**PTPN11 Tyrosine-protein phosphatase non-receptor type, Chlorocebus sabaeus [A0A0D9S3Y2]**

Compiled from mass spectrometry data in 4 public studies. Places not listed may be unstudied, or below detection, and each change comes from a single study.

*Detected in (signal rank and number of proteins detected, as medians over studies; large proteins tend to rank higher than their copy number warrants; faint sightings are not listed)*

Vero E6 cells	no. 340 of 5100 (2 studies, 240 to 440)
Vero E6 cells (Chlorocebus sabaeus with Severe acute respiratory syndrome coronavirus 2)	no. 560 of 4400 (3 studies, 430 to 960)
COS-7 cells	no. 2300 of 7900 (1 study)